## IFT140 I233M versus wild-type IFT140 pull-downs from human HEK293 cells

IFT140 is an IFT-A subunit that is essential for building and maintaining primary cilia, and missense variants in it underlie ciliopathies such as Mainzer-Saldino syndrome. Tagged IFT140 carrying the I233M variant or the wild-type sequence was stably expressed in HEK293 cells and purified on Strep-Tactin beads, and co-purifying proteins were quantified.

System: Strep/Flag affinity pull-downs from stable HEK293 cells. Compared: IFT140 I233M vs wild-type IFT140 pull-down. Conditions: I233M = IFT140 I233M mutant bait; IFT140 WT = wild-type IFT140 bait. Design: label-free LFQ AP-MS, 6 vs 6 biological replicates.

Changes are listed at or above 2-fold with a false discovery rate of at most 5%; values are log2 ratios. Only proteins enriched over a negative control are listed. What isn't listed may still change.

Of 2978 proteins tested, none was higher and 5 lower in “I233M” than in “IFT140 WT”.

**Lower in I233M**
Intraflagellar transport protein 140 homolog (IFT140) [Q96RY7]: -1.5, 6/6 agree; WD repeat-containing protein 35 (WDR35) [Q9P2L0]: -1.4, 6/6 agree; Tetratricopeptide repeat protein 21B (TTC21B) [Q7Z4L5]: -1.3, 6/6 agree; Intraflagellar transport protein 122 homolog (IFT122) [Q9HBG6]: -1.1, 6/6 agree; WD repeat-containing protein 19 (WDR19) [Q8NEZ3]: -1.1, 6/6 agree.

The tagged bait is recovered at lower levels for I233M, and the IFT-A partners WDR35, TTC21B, IFT122 and WDR19 drop to a similar degree. Part of the reduced complex binding may therefore reflect less mutant protein in the cells or in the purification.